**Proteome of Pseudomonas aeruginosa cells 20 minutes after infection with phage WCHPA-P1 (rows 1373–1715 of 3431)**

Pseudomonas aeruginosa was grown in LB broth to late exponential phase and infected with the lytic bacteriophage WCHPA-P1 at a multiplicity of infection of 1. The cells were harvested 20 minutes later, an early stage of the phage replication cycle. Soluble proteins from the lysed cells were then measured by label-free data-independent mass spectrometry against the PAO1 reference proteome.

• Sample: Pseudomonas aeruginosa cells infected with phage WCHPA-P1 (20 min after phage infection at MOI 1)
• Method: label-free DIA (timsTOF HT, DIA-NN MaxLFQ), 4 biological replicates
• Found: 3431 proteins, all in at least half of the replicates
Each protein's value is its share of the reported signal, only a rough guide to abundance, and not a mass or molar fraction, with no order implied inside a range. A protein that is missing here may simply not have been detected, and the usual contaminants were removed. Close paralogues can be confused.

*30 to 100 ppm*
Gene name	Description
287.24866.peg.25	
287.24866.peg.41	
aceK	Isocitrate dehydrogenase kinase/phosphatase
amgK	N-acetylmuramate/N-acetylglucosamine kinase
ampDh2	N-acetylmuramoyl-L-alanine amidase
argR	HTH-type transcriptional regulator ArgR
arnE	Probable 4-amino-4-deoxy-L-arabinose-phosphoundecaprenol flippase subunit ArnE
aroE	Shikimate dehydrogenase (NADP(+))
atoB	Acetyl-CoA acetyltransferase
bauA	Beta-alanine--pyruvate aminotransferase
bcp	thioredoxin-dependent peroxiredoxin
betI	HTH-type transcriptional regulator BetI
bfmR	BfmR
bfrB	Bacterioferritin BfrB
bioC	Malonyl-[acyl-carrier protein] O-methyltransferase
braF	High-affinity branched-chain amino acid transport ATP-binding protein BraF
braZ	Branched-chain amino acid transport system 3 carrier protein
cbrA	histidine kinase
ccpA	Cytochrome c551 peroxidase
cdsA	Phosphatidate cytidylyltransferase
cioA	Cyanide insensitive terminal oxidase
clpP2	ATP-dependent Clp protease proteolytic subunit 2
cmk	Cytidylate kinase
cmoA	Carboxy-S-adenosyl-L-methionine synthase
cobB	Hydrogenobyrinate a,c-diamide synthase
cobD	Cobalamin biosynthesis protein CobD
cobI	Precorrin-2 C(20)-methyltransferase
corA	Magnesium/cobalt transport protein
creC	histidine kinase
cyoA	Cytochrome bo(3) ubiquinol oxidase subunit 2
cyoB	Cytochrome bo(3) ubiquinol oxidase subunit 1
dauR	Transcriptional regulator DauR
der	GTPase Der
dsbA	Thiol:disulfide interchange protein DsbA
dsbC	Thiol:disulfide interchange protein
epd	Erythrose-4-phosphate dehydrogenase
estA	Esterase EstA
exsD	Transcriptional antiactivator ExsD
fadH1	2,4-dienoyl-CoA reductase FadH1
flhA	Flagellar biosynthesis protein FlhA
fliF	Flagellar M-ring protein
fmt	Methionyl-tRNA formyltransferase
folX	Dihydroneopterin triphosphate 2'-epimerase
fruI	phosphoenolpyruvate--protein phosphotransferase
ftsL	Cell division protein FtsL
fumC1	Fumarate hydratase class II 1
gacS	histidine kinase
gdhA	Glutamate dehydrogenase
glnK	Nitrogen regulatory protein P-II 2
gloA	Lactoylglutathione lyase
gloA1	Lactoylglutathione lyase
glpF	Glycerol uptake facilitator protein
glpT	Glycerol-3-phosphate transporter
gntR	HTH-type transcriptional regulator GntR
greB	Transcription elongation factor GreB
grpE	Protein GrpE
hcnC	Hydrogen cyanide synthase subunit HcnC
hupA	DNA-binding protein HU-alpha
impA	Immunomodulating metalloprotease
katB	Catalase
kdpA	Potassium-transporting ATPase potassium-binding subunit
kdpB	Potassium-transporting ATPase ATP-binding subunit
ladS	histidine kinase
lasB	Elastase
lasR	Transcriptional activator protein LasR
lepA	Elongation factor 4
leuB	3-isopropylmalate dehydrogenase
liuC	3-methylglutaconyl-CoA hydratase
liuD	Methylcrotonyl-CoA carboxylase, alpha-subunit (Biotin-containing)
lolA	Outer-membrane lipoprotein carrier protein
lpxH	UDP-2,3-diacylglucosamine hydrolase
lpxL	Lipid A biosynthesis acyltransferase
lpxO1	Lipopolysaccharide biosynthetic protein LpxO1
metR	HTH-type transcriptional regulator MetR
miaA	tRNA dimethylallyltransferase
moaA2	GTP 3',8-cyclase 2
motC	MotC
motD	MotD
murJ	Probable lipid II flippase MurJ
mutY	Adenine DNA glycosylase
nadC	Nicotinate-nucleotide pyrophosphorylase [carboxylating]
nalC	NalC
napA	Periplasmic nitrate reductase
nosD	Probable ABC transporter binding protein NosD
ntrB	Sensory histidine kinase/phosphatase NtrB
ntrC	DNA-binding transcriptional regulator NtrC
nuh	Nonspecific ribonucleoside hydrolase
oprD	Porin D
PA0047	Lipoprotein
PA0062	Lipoprotein
PA0080	Type VI secretion system lipoprotein TssJ
PA0127	Water stress and hypersensitive response domain-containing protein
PA0164	Probable gamma-glutamyltranspeptidase
PA0217	Probable transcriptional regulator
PA0308	Serine aminopeptidase S33 domain-containing protein
PA0319	DNA-binding protein
PA0335	Histidinol-phosphatase
PA0352	Probable transporter
PA0358	Phospholipid/glycerol acyltransferase domain-containing protein
PA0361	Glutathione hydrolase proenzyme
PA0367	Probable transcriptional regulator
PA0388	DUF4426 domain-containing protein
PA0397	Probable cation efflux system protein
PA0434	TonB-dependent receptor
PA0435	PepSY domain-containing protein
PA0436	Probable transcriptional regulator
PA0457	Putative ATP-dependent zinc protease domain-containing protein
PA0462	Putative ATP-dependent zinc protease domain-containing protein
PA0473	Probable glutathione S-transferase
PA0496	Carboxyltransferase domain-containing protein
PA0533	Probable transcriptional regulator
PA0549	Uncharacterized protein
PA0578	GatB/YqeY domain-containing protein
PA0586	SpoVR family protein
PA0587	UPF0229 protein PA0587
PA0604	Probable binding protein component of ABC transporter
PA0622	Probable bacteriophage protein
PA0634	Phage tail assembly chaperone
PA0658	Probable short-chain dehydrogenase
PA0744	3-hydroxyisobutyryl-CoA hydrolase
PA0789	Probable amino acid permease
PA0861	EAL domain-containing protein
PA0891	Peptidase M14
PA0906	Probable transcriptional regulator
PA0918	Cytochrome b561
PA0935	NTP pyrophosphohydrolase MazG-like domain-containing protein
PA0968	Thioesterase domain-containing protein
PA1007	AI-2E family transporter
PA1030	RES domain-containing protein
PA1048	Probable outer membrane protein
PA1110	Dual-specificity RNA pseudouridine synthase RluF
PA1137	Probable oxidoreductase
PA1142	Probable transcriptional regulator
PA1164	THIF-type NAD/FAD binding fold domain-containing protein
PA1193	DNA-3-methyladenine glycosylase I
PA1202	Probable hydrolase
PA1263	HTH cro/C1-type domain-containing protein
PA1271	Probable tonB-dependent receptor
PA1309	Probable transcriptional regulator
PA1330	Probable short-chain dehydrogenase
PA1377	N-acetyltransferase domain-containing protein
PA1398	Lipoprotein
PA1433	EAL domain-containing protein
PA1494	Mucoidy inhibitor MuiA
PA1504	Probable transcriptional regulator
PA1597	Dienelactone hydrolase domain-containing protein
PA1630	Probable transcriptional regulator
PA1640	PNPLA domain-containing protein
PA1641	Lipoprotein
PA1655	Probable glutathione S-transferase
PA1662	Probable ClpA/B-type protease
PA1675	Smr domain-containing protein
PA1819	Arginine/agmatine antiporter
PA1821	Probable enoyl-CoA hydratase/isomerase
PA1825	Transmembrane protein
PA1829	Aminoglycoside phosphotransferase domain-containing protein
PA1832	Probable protease
PA1872	Peptidase
PA1960	CSD domain-containing protein
PA1997	Probable AMP-binding enzyme
PA2019	Resistance-Nodulation-Cell Division (RND) multidrug efflux membrane fusion protein
PA2082	Probable transcriptional regulator
PA2126	ParB/Sulfiredoxin domain-containing protein
PA2201	Uncharacterized protein
PA2345	FAD/NAD(P)-binding domain-containing protein
PA2430	RND efflux pump membrane fusion protein barrel-sandwich domain-containing protein
PA2525	Probable outer membrane protein
PA2540	Bifunctional alpha/beta hydrolase/class I SAM-dependent methyltransferase
PA2550	Probable acyl-CoA dehydrogenase
PA2562	RcnB family protein
PA2567	Cyclic di-GMP phosphodiesterase PA2567
PA2651	AI-2E family transporter
PA2660	Patatin-like phospholipase family protein
PA2695	DUF1615 domain-containing protein
PA2725	Probable chaperone
PA2727	Protein kinase domain-containing protein
PA2756	3-isopropylmalate dehydratase large subunit
PA2793	Lipoprotein
PA2798	Probable two-component response regulator
PA2820	Uncharacterized protein
PA2858	ABC3 transporter permease protein domain-containing protein
PA2868	Terminase
PA2920	Probable chemotaxis transducer
PA3026	FAD-binding PCMH-type domain-containing protein
PA3034	Probable transcriptional regulator
PA3038	Probable porin
PA3046	DUF469 domain-containing protein
PA3053	Probable hydrolytic enzyme
PA3056	HTH cro/C1-type domain-containing protein
PA3075	Protein BatD
PA3185	Putative glucose-6-phosphate 1-epimerase
PA3211	Probable permease of ABC transporter
PA3212	Probable ATP-binding component of ABC transporter
PA3226	Probable hydrolase
PA3256	Probable oxidoreductase
PA3259	Sel1 repeat family protein
PA3277	Probable short-chain dehydrogenase
PA3310	Phosphoethanolamine--lipid A transferase
PA3327	Probable non-ribosomal peptide synthetase
PA3350	Flagella basal body P-ring formation protein FlgA
PA3353	Pilus assembly protein PilZ
PA3360	Probable secretion protein
PA3427	Probable short-chain dehydrogenase
PA3458	Probable transcriptional regulator
PA3483	DUF4349 domain-containing protein
PA3533	Glutaredoxin
PA3575	Cytochrome b561 bacterial/Ni-hydrogenase domain-containing protein
PA3631	Sulphur transport domain-containing protein
PA3660	Probable sodium/hydrogen antiporter
PA3733	CoA transferase
PA3787	M23 family metallopeptidase
PA3789	PepSY domain-containing protein
PA3794	MFS transporter
PA3826	RDD domain-containing protein
PA3836	ABC transporter substrate-binding protein
PA3846	Isochorismatase-like domain-containing protein
PA3853	Chloramphenicol acetyltransferase
PA3858	Probable amino acid-binding protein
PA3949	BaiN-like insert domain-containing protein
PA3967	Globin domain-containing protein
PA4017	Oxidoreductase
PA4026	Probable acetyltransferase
PA4032	Probable two-component response regulator
PA4049	Uncharacterized protein
PA4132	HTH gntR-type domain-containing protein
PA4135	Probable transcriptional regulator
PA4318	RDD domain-containing protein
PA4326	Lipoprotein
PA4359	Ferrous iron transporter FeoA-like domain-containing protein
PA4361	Probable oxidoreductase
PA4362	Saccharopine dehydrogenase NADP binding domain-containing protein
PA4369	LemA family protein
PA4390	Peptide chain release factor RF-3
PA4392	Methylated-DNA-[protein]-cysteine S-methyltransferase DNA binding domain-containing protein
PA4398	histidine kinase
PA4441	Z-ring associated protein G
PA4458	3-deoxy-D-manno-octulosonate 8-phosphate phosphatase KdsC
PA4465	Nucleotide-binding protein PA4465
PA4475	CN hydrolase domain-containing protein
PA4488	DUF2300 domain-containing protein
PA4497	Tripeptide-binding protein
PA4506	Probable ATP-binding component of ABC dipeptide transporter
PA4517	Phosphoethanolamine transferase CptA
PA4521	AmpE protein
PA4535	DUF1780 domain-containing protein
PA4579	DUF4105 domain-containing protein
PA4583	3'-phosphate/5'-hydroxy nucleic acid ligase
PA4631	NAD-dependent epimerase/dehydratase domain-containing protein
PA4717	Neutral zinc metallopeptidase
PA4722	Aminotransferase
PA4769	Pyruvate dehydrogenase complex repressor
PA4843	diguanylate cyclase
PA4875	MOSC domain-containing protein
PA4879	AsmA domain-containing protein
PA4883	Cytochrome b561 bacterial/Ni-hydrogenase domain-containing protein
PA4906	Probable transcriptional regulator
PA4955	HDOD domain-containing protein
PA5003	GNAT family N-acetyltransferase
PA5074	Probable ATP-binding component of ABC transporter
PA5154	Probable permease of ABC transporter
PA5230	Probable permease of ABC transporter
PA5285	Transcriptional regulator SutA RNAP-binding domain-containing protein
PA5313	Probable pyridoxal-dependent aminotransferase
PA5412	Ferredoxin
PA5422	Putative glucose-6-phosphate 1-epimerase
PA5438	Probable transcriptional regulator
PA5455	Glycosyltransferase
PA5464	DUF4105 domain-containing protein
PA5502	Lipoprotein
PA5505	Probable TonB-dependent receptor
PA5546	Polyketide synthase methyltransferase domain-containing protein
panB2	3-methyl-2-oxobutanoate hydroxymethyltransferase 2
parS	histidine kinase
pcaB	3-carboxy-cis,cis-muconate cycloisomerase
pcaR	Transcriptional regulator PcaR
pcpS	Enterobactin synthase component D
phaC1	Poly(3-hydroxyalkanoic acid) synthase 1
phnC1	Phosphonates import ATP-binding protein PhnC 1
pilD	Prepilin leader peptidase/N-methyltransferase
pilK	protein-glutamate O-methyltransferase
pilP	Type IV pilus inner membrane component PilP
pilS	Sensor protein kinase PilS
pilU	Type IV pilus ATPase PilU
pilX	Type 4 fimbrial biogenesis protein PilX
plpD	Patatin-like protein, PlpD
poxA	AB hydrolase-1 domain-containing protein
ppa	Inorganic pyrophosphatase
ppiA	Peptidyl-prolyl cis-trans isomerase A
prtR	HTH-type transcriptional regulator PrtR
pslC	dTDP-Rha:alpha-D-Gal-diphosphoundecaprenol alpha-1,3-rhamnosyltransferase
pslI	PslI
pth	Peptidyl-tRNA hydrolase
ptxS	HTH-type transcriptional regulator PtxS
purN	Phosphoribosylglycinamide formyltransferase
pyrF	Orotidine 5'-phosphate decarboxylase
queC	7-cyano-7-deazaguanine synthase
ratA	Ribosome association toxin RatA
recB	RecBCD enzyme subunit RecB
recD	RecBCD enzyme subunit RecD
recG	ATP-dependent DNA helicase RecG
rep	ATP-dependent DNA helicase Rep
rlmE	Ribosomal RNA large subunit methyltransferase E
rluA	Dual-specificity RNA pseudouridine synthase RluA
rluC	Ribosomal large subunit pseudouridine synthase C
rnfC	Ion-translocating oxidoreductase complex subunit C
rnfG	Ion-translocating oxidoreductase complex subunit G
rnhA	Ribonuclease HI
rnr	Ribonuclease R
rsmJ	Ribosomal RNA small subunit methyltransferase J
rtcA	RNA 3'-terminal phosphate cyclase
ruvA	Holliday junction branch migration complex subunit RuvA
sbcC	Nuclease SbcCD subunit C
selD	Selenide, water dikinase
sfsA	Sugar fermentation stimulation protein homolog
sigX	ECF sigma factor SigX
soxA	Sarcosine oxidase alpha subunit
spuG	Polyamine transport protein PotH
spuH	Polyamine transport protein PotI
tatB	Sec-independent protein translocase protein TatB
thiC	Phosphomethylpyrimidine synthase
thiG	Thiazole synthase
thrH	Phosphoserine phosphatase ThrH
tmk	Thymidylate kinase
tonB3	TonB3
tpiA	Triosephosphate isomerase
trhO	tRNA uridine(34) hydroxylase
trmA	tRNA/tmRNA (uracil-C(5))-methyltransferase
trpF	N-(5'-phosphoribosyl)anthranilate isomerase
tse5	Toxin protein Tse5
tssK1	Type VI secretion system baseplate component TssK1
tyrS1	Tyrosine--tRNA ligase 1
ubiT	Ubiquinone biosynthesis accessory factor UbiT
ung	Uracil-DNA glycosylase
uppP	Undecaprenyl-diphosphatase
vgrG1c	Type VI secretion system spike protein VgrG1c
waaL	O-antigen ligase
wbpX	Glycosyltransferase WbpX
wspC	Probable biofilm formation methyltransferase WspC
xcpR	Type II secretion system protein E
xcpS	Type II secretion system protein F
xcpT	Type II secretion system core protein G
xenB	Xenobiotic reductase
xthA	Exodeoxyribonuclease III